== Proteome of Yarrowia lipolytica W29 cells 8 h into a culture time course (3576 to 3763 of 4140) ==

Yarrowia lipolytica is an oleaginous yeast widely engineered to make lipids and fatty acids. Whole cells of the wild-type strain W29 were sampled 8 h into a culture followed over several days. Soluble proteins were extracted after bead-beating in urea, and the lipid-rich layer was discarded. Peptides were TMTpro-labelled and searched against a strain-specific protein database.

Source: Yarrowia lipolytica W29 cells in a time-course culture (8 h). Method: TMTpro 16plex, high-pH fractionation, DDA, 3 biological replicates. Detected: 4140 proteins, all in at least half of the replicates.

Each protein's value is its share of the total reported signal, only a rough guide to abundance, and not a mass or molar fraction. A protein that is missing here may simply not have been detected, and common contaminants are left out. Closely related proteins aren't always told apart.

Note:Similar to NUF2 Probable kinetochore protein NUF2 (Yarrowia lipolytica (strain CLIB 122 / E 150)) (NUF2): 17 ppm; Note:Similar to NAF1 H/ACA ribonucleoprotein complex non-core subunit NAF1 (Saccharomyces cerevisiae (strain ATCC 204508 / S288c)) (YALI_ATCC20460_B003910.1): 17 ppm; Note:Similar to sde2 Splicing regulator sde2 (Schizosaccharomyces pombe (strain 972 / ATCC 24843)) (YALI_ATCC20460_F010230.1): 17 ppm; Note:Protein of unknown function (YALI_ATCC20460_E002350.1): 17 ppm; Note:Similar to AVO2 Target of rapamycin complex 2 subunit AVO2 (Saccharomyces cerevisiae (strain ATCC 204508 / S288c)) (YALI_ATCC20460_D008880.1): 17 ppm; Note:Protein of unknown function (YALI_ATCC20460_C006490.1): 17 ppm; Note:Protein of unknown function (YALI_ATCC20460_D008160.1): 17 ppm; Note:Similar to GET1 Golgi to ER traffic protein 1 (Yarrowia lipolytica (strain CLIB 122 / E 150)) (GET1): 17 ppm; Note:Similar to smc5 Structural maintenance of chromosomes protein 5 (Schizosaccharomyces pombe (strain 972 / ATCC 24843)) (YALI_ATCC20460_E007070.1): 17 ppm; Note:Similar to PTPRQ Phosphatidylinositol phosphatase PTPRQ (Homo sapiens) (YALI_ATCC20460_F010350.1): 17 ppm; Note:Similar to SRB4 Mediator of RNA polymerase II transcription subunit 17 (Yarrowia lipolytica (strain CLIB 122 / E 150)) (SRB4): 17 ppm; Note:Protein of unknown function (YALI_ATCC20460_C003610.1): 17 ppm; Note:Similar to A79_1377 DNA base-flipping protein (Vibrio parahaemolyticus serotype O3:K6 (strain AQ3810)) (YALI_ATCC20460_D002260.1): 17 ppm.
Note:Similar to TTC1 Tetratricopeptide repeat protein 1 (Homo sapiens) (YALI_ATCC20460_F005350.1): 17 ppm; Note:Similar to mcs4 Response regulator mcs4 (Schizosaccharomyces pombe (strain 972 / ATCC 24843)) (YALI_ATCC20460_E006410.1): 17 ppm; Note:Similar to CCC1 Protein CCC1 (Saccharomyces cerevisiae (strain ATCC 204508 / S288c)) (YALI_ATCC20460_D008310.1): 17 ppm; Note:Similar to RSA3 Ribosome assembly protein 3 (Yarrowia lipolytica (strain CLIB 122 / E 150)) (RSA3): 17 ppm; Note:Similar to trm9 tRNA (carboxymethyluridine(34)-5-O)-methyltransferase (Schizosaccharomyces pombe (strain 972 / ATCC 24843)) (YALI_ATCC20460_D005330.1): 16 ppm; Note:Protein of unknown function (YALI_ATCC20460_C006210.1): 16 ppm; Note:Similar to gpi12 Probable N-acetylglucosaminyl-phosphatidylinositol de-N-acetylase (Schizosaccharomyces pombe (strain 972 / ATCC 24843)) (YALI_ATCC20460_E008980.1): 16 ppm; Note:Protein of unknown function (YALI_ATCC20460_D007630.1): 16 ppm; Note:Similar to PSD2 Phosphatidylserine decarboxylase proenzyme 2 (Candida albicans (strain SC5314 / ATCC MYA-2876)) (PSD2): 16 ppm; Note:Similar to VRG4 GDP-mannose transporter (Yarrowia lipolytica (strain CLIB 122 / E 150)) (VRG4): 16 ppm; Note:Similar to psme4b Proteasome activator complex subunit 4B (Danio rerio) (YALI_ATCC20460_D009160.1): 16 ppm; Note:Protein of unknown function (YALI_ATCC20460_D006640.1): 16 ppm; Note:Protein of unknown function (YALI_ATCC20460_C004670.1): 16 ppm.
Note:Protein of unknown function (YALI_ATCC20460_D001190.1): 16 ppm; Note:Protein of unknown function (YALI_ATCC20460_F005190.1): 16 ppm; Note:Similar to MTC5 Maintenance of telomere capping protein 5 (Saccharomyces cerevisiae (strain ATCC 204508 / S288c)) (YALI_ATCC20460_A005820.1): 16 ppm; Note:Similar to PAN2 PAN2-PAN3 deadenylation complex catalytic subunit PAN2 (Yarrowia lipolytica (strain CLIB 122 / E 150)) (PAN2): 16 ppm; Note:Similar to SPAC57A10.08c Abhydrolase domain-containing protein C57A10.08c (Schizosaccharomyces pombe (strain 972 / ATCC 24843)) (YALI_ATCC20460_B006370.1): 16 ppm; Note:Similar to CDC4 Cell division control protein 4 (Candida albicans) (YALI_ATCC20460_E006310.1): 16 ppm; Note:Protein of unknown function (YALI_ATCC20460_C008060.1): 16 ppm; Note:Protein of unknown function (YALI_ATCC20460_F011190.1): 16 ppm; Note:Similar to LAS1 Protein LAS1 (Saccharomyces cerevisiae (strain ATCC 204508 / S288c)) (YALI_ATCC20460_D007600.1): 16 ppm; Note:Similar to Fzr1 Fizzy-related protein homolog (Mus musculus) (YALI_ATCC20460_C007020.1): 16 ppm; Note:Similar to STRAP Serine-threonine kinase receptor-associated protein (Gallus gallus) (YALI_ATCC20460_F003430.1): 16 ppm; Note:Similar to ALG8 Dolichyl pyrophosphate Glc1Man9GlcNAc2 alpha-1,3-glucosyltransferase (Saccharomyces cerevisiae (strain ATCC 204508 / S288c)) (YALI_ATCC20460_A005320.1): 16 ppm; Note:Similar to GDE1 Glycerophosphocholine phosphodiesterase GDE1 (Candida albicans (strain SC5314 / ATCC MYA-2876)) (YALI_ATCC20460_E013520.1): 16 ppm.
Note:Protein of unknown function (YALI_ATCC20460_E003400.1): 16 ppm; Note:Similar to egc1 Glucosylceramidase (Aspergillus fumigatus) (YALI_ATCC20460_E002750.1): 16 ppm; Note:Similar to prp4 Serine/threonine-protein kinase prp4 (Schizosaccharomyces pombe (strain 972 / ATCC 24843)) (YALI_ATCC20460_E004600.1): 16 ppm; Note:Similar to CHO1 CDP-diacylglycerol--serine O-phosphatidyltransferase (Saccharomyces cerevisiae (strain ATCC 204508 / S288c)) (YALI_ATCC20460_D003490.1): 16 ppm; Note:Similar to ITR2 Myo-inositol transporter 2 (Saccharomyces cerevisiae (strain ATCC 204508 / S288c)) (YALI_ATCC20460_F010060.1): 16 ppm; Note:Protein of unknown function (YALI_ATCC20460_F013100.1): 16 ppm; Note:Similar to OCT1 Mitochondrial intermediate peptidase (Yarrowia lipolytica (strain CLIB 122 / E 150)) (YALI_ATCC20460_A003100.1): 16 ppm; Note:Similar to GPC1 Glycerophosphocholine acyltransferase 1 (Saccharomyces cerevisiae (strain ATCC 204508 / S288c)) (YALI_ATCC20460_F012070.1): 16 ppm; Note:Similar to SPAC1F12.10c Uncharacterized protein C1F12.10c (Schizosaccharomyces pombe (strain 972 / ATCC 24843)) (YALI_ATCC20460_C004720.1): 16 ppm; Note:Protein of unknown function (YALI_ATCC20460_F007770.1): 16 ppm; Note:Similar to msl1 Probable U2 small nuclear ribonucleoprotein B'' (Schizosaccharomyces pombe (strain 972 / ATCC 24843)) (YALI_ATCC20460_D009540.1): 16 ppm; Note:Similar to ORM1 Protein ORM1 (Saccharomyces cerevisiae (strain ATCC 204508 / S288c)) (YALI_ATCC20460_B007320.1): 15 ppm; Note:Similar to prp39 Pre-mRNA-processing factor 39 (Schizosaccharomyces pombe (strain 972 / ATCC 24843)) (YALI_ATCC20460_D006510.1): 15 ppm.
Note:Protein of unknown function (YALI_ATCC20460_B008600.1): 15 ppm; Note:Similar to SPAC694.03 Putative nicotinamide mononucleotide adenylyltransferase (Schizosaccharomyces pombe (strain 972 / ATCC 24843)) (YALI_ATCC20460_A006170.1): 15 ppm; Note:Similar to HGT1 High-affinity glucose transporter (Kluyveromyces lactis (strain ATCC 8585 / CBS 2359 / DSM 70799 / NBRC 1267 / NRRL Y-1140 / WM37)) (YALI_ATCC20460_B000520.1): 15 ppm; Note:Similar to FPG1 Formamidopyrimidine-DNA glycosylase (Arabidopsis thaliana) (YALI_ATCC20460_F003310.1): 15 ppm; Note:Similar to SmD1 Probable small nuclear ribonucleoprotein Sm D1 (Drosophila melanogaster) (YALI_ATCC20460_A001620.1): 15 ppm; Note:Similar to SPBC17D1.01 Uncharacterized protein C17D1.01 (Schizosaccharomyces pombe (strain 972 / ATCC 24843)) (YALI_ATCC20460_E012360.1): 15 ppm; Note:Similar to SUR2 Sphingolipid C4-hydroxylase SUR2 (Saccharomyces cerevisiae (strain ATCC 204508 / S288c)) (YALI_ATCC20460_E007120.1): 15 ppm; Note:Similar to FMP30 N-acyl-phosphatidylethanolamine-hydrolyzing phospholipase D, mitochondrial (Saccharomyces cerevisiae (strain ATCC 204508 / S288c)) (YALI_ATCC20460_B007660.1): 15 ppm; Note:Similar to ARG82 Inositol polyphosphate multikinase (Saccharomyces cerevisiae (strain ATCC 204508 / S288c)) (YALI_ATCC20460_B004370.1): 15 ppm; Note:Similar to PAS_chr4_0602 Autophagy-related protein 37 (Komagataella phaffii (strain GS115 / ATCC 20864)) (YALI_ATCC20460_F002230.1): 15 ppm; Note:Protein of unknown function (YALI_ATCC20460_A004320.1): 15 ppm; Note:Similar to rnh1 Ribonuclease H (Schizosaccharomyces pombe (strain 972 / ATCC 24843)) (YALI_ATCC20460_A001960.1): 15 ppm; Note:Similar to PNG1 Peptide-N(4)-(N-acetyl-beta-glucosaminyl)asparagine amidase (Yarrowia lipolytica (strain CLIB 122 / E 150)) (PNG1): 15 ppm.
Note:Similar to SSY5 SPS-sensor serine protease component SSY5 (Saccharomyces cerevisiae (strain AWRI1631)) (ssy5): 15 ppm; Note:Similar to RDS2 Regulator of drug sensitivity 2 (Saccharomyces cerevisiae (strain ATCC 204508 / S288c)) (YALI_ATCC20460_E004170.1): 15 ppm; Note:Protein of unknown function (YALI_ATCC20460_D001450.1): 15 ppm; Note:Protein of unknown function (YALI_ATCC20460_A000540.1): 15 ppm; Note:Similar to POLD2 DNA polymerase delta small subunit (Arabidopsis thaliana) (YALI_ATCC20460_D002040.1): 15 ppm; Note:Similar to YCF1 Metal resistance protein YCF1 (Saccharomyces cerevisiae (strain ATCC 204508 / S288c)) (YALI_ATCC20460_F013220.1): 15 ppm; Note:Protein of unknown function (YALI_ATCC20460_F009690.1): 15 ppm; Note:Similar to pop1 Ribonucleases P/MRP protein subunit pop1 (Schizosaccharomyces pombe (strain 972 / ATCC 24843)) (YALI_ATCC20460_E011810.1): 15 ppm; Note:Protein of unknown function (YALI_ATCC20460_E008640.1): 15 ppm; Note:Protein of unknown function (YALI_ATCC20460_B008500.1): 15 ppm; Note:Protein of unknown function (YALI_ATCC20460_D007530.1): 15 ppm; Note:Protein of unknown function (YALI_ATCC20460_F009350.1): 15 ppm; Note:Protein of unknown function (YALI_ATCC20460_A003570.1): 15 ppm.
Note:Similar to lsc1 CTD kinase subunit beta (Schizosaccharomyces pombe (strain 972 / ATCC 24843)) (YALI_ATCC20460_E005680.1): 15 ppm; Note:Similar to anp1 Mannan polymerase II complex anp1 subunit (Schizosaccharomyces pombe (strain 972 / ATCC 24843)) (anl1): 15 ppm; Note:Similar to Tysnd1 Peroxisomal leader peptide-processing protease (Mus musculus) (YALI_ATCC20460_E011690.1): 15 ppm; Note:Similar to ORC2 Origin recognition complex subunit 2 (Saccharomyces cerevisiae (strain ATCC 204508 / S288c)) (YALI_ATCC20460_D009080.1): 15 ppm; Note:Protein of unknown function (YALI_ATCC20460_F002210.1): 15 ppm; Note:Protein of unknown function (YALI_ATCC20460_B005230.1): 15 ppm; Note:Similar to LCL2 Long chronological lifespan protein 2 (Yarrowia lipolytica (strain CLIB 122 / E 150)) (LCL2): 15 ppm; Note:Similar to EFM4 Protein-lysine N-methyltransferase EFM4 (Saccharomyces cerevisiae (strain ATCC 204508 / S288c)) (EFM4): 15 ppm; Note:Similar to svkA Serine/threonine-protein kinase svkA (Dictyostelium discoideum) (YALI_ATCC20460_D007980.1): 15 ppm; Note:Similar to IME2 Meiosis induction protein kinase IME2/SME1 (Saccharomyces cerevisiae (strain ATCC 204508 / S288c)) (YALI_ATCC20460_F001360.1): 15 ppm; Note:Similar to PPS1 Dual specificity protein phosphatase PPS1 (Saccharomyces cerevisiae (strain ATCC 204508 / S288c)) (YALI_ATCC20460_B001660.1): 15 ppm; Note:Similar to CDC123 Cell division cycle protein 123 (Yarrowia lipolytica (strain CLIB 122 / E 150)) (YALI_ATCC20460_F008580.1): 15 ppm; Note:Similar to RPC25 DNA-directed RNA polymerase III subunit RPC8 (Saccharomyces cerevisiae (strain ATCC 204508 / S288c)) (YALI_ATCC20460_D004700.1): 15 ppm.
Note:Similar to YNL011C Uncharacterized protein YNL011C (Saccharomyces cerevisiae (strain ATCC 204508 / S288c)) (YALI_ATCC20460_D011300.1): 15 ppm; Note:Similar to LSB6 Phosphatidylinositol 4-kinase LSB6 (Saccharomyces cerevisiae (strain ATCC 204508 / S288c)) (YALI_ATCC20460_A000880.1): 15 ppm; Note:Similar to IRE1 Serine/threonine-protein kinase/endoribonuclease IRE1 (Hypocrea jecorina (strain QM6a)) (YALI_ATCC20460_A004450.1): 15 ppm; Note:Protein of unknown function (YALI_ATCC20460_D001870.1): 15 ppm; Note:Similar to rpb7 DNA-directed RNA polymerase II subunit rpb7 (Schizosaccharomyces pombe (strain 972 / ATCC 24843)) (YALI_ATCC20460_D004810.1): 14 ppm; Note:Protein of unknown function (YALI_ATCC20460_D000540.1): 14 ppm; Note:Similar to PRR1 Serine/threonine-protein kinase PRR1 (Saccharomyces cerevisiae (strain ATCC 204508 / S288c)) (YALI_ATCC20460_D002900.1): 14 ppm; Note:Protein of unknown function (YALI_ATCC20460_D009720.1): 14 ppm; Note:Similar to TSR2 Pre-rRNA-processing protein TSR2 (Saccharomyces cerevisiae (strain ATCC 204508 / S288c)) (YALI_ATCC20460_E006370.1): 14 ppm; Note:Protein of unknown function (YALI_ATCC20460_A001690.1): 14 ppm; Note:Similar to abcC ABC multidrug transporter C (Aspergillus fumigatus (strain ATCC MYA-4609 / CBS 101355 / FGSC A1100 / Af293)) (YALI_ATCC20460_C007700.1): 14 ppm; Note:Protein of unknown function (znc1): 14 ppm; Note:Protein of unknown function (YALI_ATCC20460_E014310.1): 14 ppm.
Note:Similar to hrk1 Serine/threonine-protein kinase haspin homolog hrk1 (Schizosaccharomyces pombe (strain 972 / ATCC 24843)) (YALI_ATCC20460_A000180.1): 14 ppm; Note:Similar to YLR326W Uncharacterized membrane protein YLR326W (Saccharomyces cerevisiae (strain ATCC 204508 / S288c)) (YALI_ATCC20460_C002420.1): 14 ppm; Note:Similar to ptl1 Triacylglycerol lipase ptl1 (Schizosaccharomyces pombe (strain 972 / ATCC 24843)) (YALI_ATCC20460_D007110.1): 14 ppm; Note:Protein of unknown function (YALI_ATCC20460_E010020.1): 14 ppm; Note:Similar to TFB1 General transcription and DNA repair factor IIH subunit TFB1 (Saccharomyces cerevisiae (strain ATCC 204508 / S288c)) (YALI_ATCC20460_B004880.1): 14 ppm; Note:Similar to tad3 tRNA-specific adenosine deaminase subunit tad3 (Schizosaccharomyces pombe (strain 972 / ATCC 24843)) (YALI_ATCC20460_E010810.1): 14 ppm; Note:Similar to vam6 Vacuolar morphogenesis protein 6 (Schizosaccharomyces pombe (strain 972 / ATCC 24843)) (YALI_ATCC20460_B004490.1): 14 ppm; Note:Protein of unknown function (YALI_ATCC20460_E002070.1): 14 ppm; Note:Similar to png1 Chromatin modification-related protein png1 (Schizosaccharomyces pombe (strain 972 / ATCC 24843)) (YALI_ATCC20460_A005310.1): 14 ppm; Note:Similar to mnmG tRNA uridine 5-carboxymethylaminomethyl modification enzyme MnmG (Parvibaculum lavamentivorans (strain DS-1 / DSM 13023 / NCIMB 13966)) (YALI_ATCC20460_E003070.1): 14 ppm; Note:Protein of unknown function (YALI_ATCC20460_E013070.1): 14 ppm; Note:Similar to SPAC3A12.04c Probable ribonuclease P protein subunit 3 (Schizosaccharomyces pombe (strain 972 / ATCC 24843)) (YALI_ATCC20460_E010830.1): 14 ppm; Note:Protein of unknown function (YALI_ATCC20460_E010870.1): 14 ppm.
YALI_ATCC20460_D001070.1: 14 ppm; Note:Similar to cyp3 Peptidyl-prolyl cis-trans isomerase cyp3 (Schizosaccharomyces pombe (strain 972 / ATCC 24843)) (YALI_ATCC20460_C002780.1): 14 ppm; Note:Similar to notR' ATP-dependent kinase-like protein notR' (Aspergillus versicolor) (YALI_ATCC20460_E005560.1): 14 ppm; Note:Similar to SYF2 Pre-mRNA-splicing factor SYF2 (Yarrowia lipolytica (strain CLIB 122 / E 150)) (YALI_ATCC20460_B001210.1): 14 ppm; Note:Protein of unknown function (YALI_ATCC20460_E004670.1): 14 ppm; Note:Similar to steA Transcription factor steA (Emericella nidulans (strain FGSC A4 / ATCC 38163 / CBS 112.46 / NRRL 194 / M139)) (YALI_ATCC20460_E006680.1): 14 ppm; Note:Similar to SPAC167.07c Probable E3 ubiquitin protein ligase C167.07c (Schizosaccharomyces pombe (strain 972 / ATCC 24843)) (YALI_ATCC20460_A006460.1): 14 ppm; Note:Similar to GLE1 mRNA export factor GLE1 (Saccharomyces cerevisiae (strain ATCC 204508 / S288c)) (YALI_ATCC20460_B000750.1): 14 ppm; Note:Protein of unknown function (YALI_ATCC20460_E013590.1): 14 ppm; Note:Similar to dmoA Dimethyl-sulfide monooxygenase (Hyphomicrobium sulfonivorans) (YALI_ATCC20460_E009630.1): 14 ppm; Note:Protein of unknown function (YALI_ATCC20460_D001600.1): 14 ppm; Note:Protein of unknown function (YALI_ATCC20460_F009610.1): 14 ppm; Note:Similar to SKI2 Antiviral helicase SKI2 (Saccharomyces cerevisiae (strain ATCC 204508 / S288c)) (YALI_ATCC20460_A003730.1): 14 ppm.
Note:Similar to DBP6 ATP-dependent RNA helicase DBP6 (Yarrowia lipolytica (strain CLIB 122 / E 150)) (DBP6): 14 ppm; Note:Similar to MAK32 Protein MAK32 (Saccharomyces cerevisiae (strain ATCC 204508 / S288c)) (YALI_ATCC20460_E005020.1): 14 ppm; Note:Protein of unknown function (YALI_ATCC20460_C005230.1): 13 ppm; Note:Protein of unknown function (YALI_ATCC20460_D009260.1): 13 ppm; Note:Similar to ubc6 Ubiquitin-conjugating enzyme E2 6 (Schizosaccharomyces pombe (strain 972 / ATCC 24843)) (YALI_ATCC20460_E012300.1): 13 ppm; Note:Protein of unknown function (YALI_ATCC20460_E012180.1): 13 ppm; Note:Similar to tvp38 Golgi apparatus membrane protein tvp38 (Sclerotinia sclerotiorum (strain ATCC 18683 / 1980 / Ss-1)) (YALI_ATCC20460_D007730.1): 13 ppm; Note:Similar to PD_1892 Probable transporter PD_1892 (Xylella fastidiosa (strain Temecula1 / ATCC 700964)) (YALI_ATCC20460_D008800.1): 13 ppm; Note:Similar to ECM29 Proteasome component ECM29 (Saccharomyces cerevisiae (strain ATCC 204508 / S288c)) (YALI_ATCC20460_C001470.1): 13 ppm; Note:Similar to BAS1 Myb-like DNA-binding protein BAS1 (Saccharomyces cerevisiae (strain ATCC 204508 / S288c)) (YALI_ATCC20460_B005500.1): 13 ppm; Note:Protein of unknown function (YALI_ATCC20460_C007930.1): 13 ppm; Note:Protein of unknown function (YALI_ATCC20460_B007450.1): 13 ppm; Note:Similar to MNT1 Glycolipid 2-alpha-mannosyltransferase 1 (Candida albicans (strain SC5314 / ATCC MYA-2876)) (YALI_ATCC20460_A001990.1): 13 ppm.
Note:Similar to YOL107W Transmembrane protein 115 homolog (Saccharomyces cerevisiae (strain ATCC 204508 / S288c)) (YALI_ATCC20460_D005890.1): 13 ppm; Note:Protein of unknown function (YALI_ATCC20460_D007650.1): 13 ppm; Note:Similar to dnaJ Chaperone protein DnaJ (Leptospira borgpetersenii serovar Hardjo-bovis (strain JB197)) (YALI_ATCC20460_E007930.1): 13 ppm; Note:Similar to ELP3 Elongator complex protein 3 (Saccharomyces cerevisiae (strain ATCC 204508 / S288c)) (YALI_ATCC20460_B004960.1): 13 ppm; Note:Similar to ain1 Alpha-actinin-like protein 1 (Schizosaccharomyces pombe (strain 972 / ATCC 24843)) (YALI_ATCC20460_F003300.1): 13 ppm; Note:Similar to CWC25 Pre-mRNA-splicing factor CWC25 (Yarrowia lipolytica (strain CLIB 122 / E 150)) (CWC25): 13 ppm; Note:Protein of unknown function (YALI_ATCC20460_E002010.1): 13 ppm; Note:Similar to PRP28 Pre-mRNA-splicing ATP-dependent RNA helicase PRP28 (Yarrowia lipolytica (strain CLIB 122 / E 150)) (PRP28): 13 ppm; Note:Similar to spt8 Transcription factor spt8 (Schizosaccharomyces pombe (strain 972 / ATCC 24843)) (YALI_ATCC20460_E009790.1): 13 ppm; Note:Protein of unknown function (YALI_ATCC20460_F012750.1): 13 ppm; Note:Similar to SLD5 DNA replication complex GINS protein SLD5 (Yarrowia lipolytica (strain CLIB 122 / E 150)) (SLD5): 13 ppm; Note:Similar to PPN1 Endopolyphosphatase (Yarrowia lipolytica (strain CLIB 122 / E 150)) (PPN1): 13 ppm; Note:Similar to UBE3A Ubiquitin-protein ligase E3A (Homo sapiens) (YALI_ATCC20460_D006820.1): 13 ppm.
Note:Protein of unknown function (YALI_ATCC20460_E002280.1): 13 ppm; Note:Similar to PET127 Putative mitochondrial translation system component PET127 (Saccharomyces cerevisiae (strain ATCC 204508 / S288c)) (YALI_ATCC20460_B005190.1): 13 ppm; Note:Similar to SPAC12B10.01c Probable ubiquitin fusion degradation protein C12B10.01c (Schizosaccharomyces pombe (strain 972 / ATCC 24843)) (YALI_ATCC20460_E002410.1): 13 ppm; Note:Similar to SPBC19C2.15c Probable very-long-chain (3R)-3-hydroxyacyl-CoA dehydratase (Schizosaccharomyces pombe (strain 972 / ATCC 24843)) (YALI_ATCC20460_F005040.1): 13 ppm; Note:Similar to SWR1 Helicase SWR1 (Yarrowia lipolytica (strain CLIB 122 / E 150)) (YALI_ATCC20460_D001980.1): 13 ppm; Note:Similar to SPBC1773.03c Uncharacterized aminotransferase C1771.03c (Schizosaccharomyces pombe (strain 972 / ATCC 24843)) (YALI_ATCC20460_C002200.1): 13 ppm; Note:Similar to orf2 Cytochrome P450 monooxygenase orf2 (Aspergillus niger (strain ATCC MYA-4892 / CBS 513.88 / FGSC A1513)) (YALI_ATCC20460_E006000.1): 13 ppm; Note:Protein of unknown function (YALI_ATCC20460_E005950.1): 13 ppm; Note:Similar to ERD2 ER lumen protein-retaining receptor (Kluyveromyces lactis (strain ATCC 8585 / CBS 2359 / DSM 70799 / NBRC 1267 / NRRL Y-1140 / WM37)) (YALI_ATCC20460_D002620.1): 13 ppm; Note:Protein of unknown function (YALI_ATCC20460_C000550.1): 13 ppm; Note:Protein of unknown function (YALI_ATCC20460_D007000.1): 13 ppm; Note:Protein of unknown function (YALI_ATCC20460_F002290.1): 13 ppm; Note:Similar to ROG1 Putative lipase ROG1 (Saccharomyces cerevisiae (strain ATCC 204508 / S288c)) (YALI_ATCC20460_D011260.1): 13 ppm.
Note:Protein of unknown function (YALI_ATCC20460_A000610.1): 13 ppm; Note:Similar to UPF2 Regulator of nonsense transcripts UPF2 (Arabidopsis thaliana) (YALI_ATCC20460_E010130.1): 13 ppm; Note:Similar to CLPTM1 Putative lipid scramblase CLPTM1 (Homo sapiens) (YALI_ATCC20460_D006500.1): 13 ppm; Note:Protein of unknown function (YALI_ATCC20460_E009970.1): 13 ppm; Note:Protein of unknown function (YALI_ATCC20460_E004650.1): 13 ppm; Note:Similar to SSU1 Sulfite efflux pump SSU1 (Arthroderma benhamiae (strain ATCC MYA-4681 / CBS 112371)) (YALI_ATCC20460_E009940.1): 13 ppm; Note:Similar to GWT1 GPI-anchored wall transfer protein 1 (Yarrowia lipolytica (strain CLIB 122 / E 150)) (GWT1): 13 ppm; Note:Similar to SPAC144.05 Uncharacterized ATP-dependent helicase C144.05 (Schizosaccharomyces pombe (strain 972 / ATCC 24843)) (YALI_ATCC20460_C002820.1): 13 ppm; Note:Similar to PD_1892 Probable transporter PD_1892 (Xylella fastidiosa (strain Temecula1 / ATCC 700964)) (YALI_ATCC20460_F000580.1): 13 ppm; Note:Similar to rsv2 Zinc finger protein rsv2 (Schizosaccharomyces pombe (strain 972 / ATCC 24843)) (YALI_ATCC20460_F010860.1): 12 ppm; Note:Protein of unknown function (YALI_ATCC20460_A004310.1): 12 ppm; Note:Protein of unknown function (YALI_ATCC20460_E006130.1): 12 ppm; Note:Similar to SCO3172 Baeyer-Villiger monooxygenase (Streptomyces coelicolor (strain ATCC BAA-471 / A3(2) / M145)) (YALI_ATCC20460_F011320.1): 12 ppm.
Note:Similar to Scap Sterol regulatory element-binding protein cleavage-activating protein (Rattus norvegicus) (YALI_ATCC20460_F000410.1): 12 ppm; Note:Similar to cnd2 Condensin complex subunit 2 (Schizosaccharomyces pombe (strain 972 / ATCC 24843)) (YALI_ATCC20460_B001370.1): 12 ppm; Note:Similar to crzA C2H2 finger domain transcription factor crzA (Aspergillus fumigatus (strain ATCC MYA-4609 / CBS 101355 / FGSC A1100 / Af293)) (YALI_ATCC20460_D000600.1): 12 ppm; Note:Similar to SPCC550.07 Putative amidase C550.07 (Schizosaccharomyces pombe (strain 972 / ATCC 24843)) (YALI_ATCC20460_F003170.1): 12 ppm; Note:Similar to ASH1 Transcriptional regulatory protein ASH1 (Candida albicans (strain SC5314 / ATCC MYA-2876)) (YALI_ATCC20460_E006820.1): 12 ppm; Note:Protein of unknown function (YALI_ATCC20460_D002630.1): 12 ppm.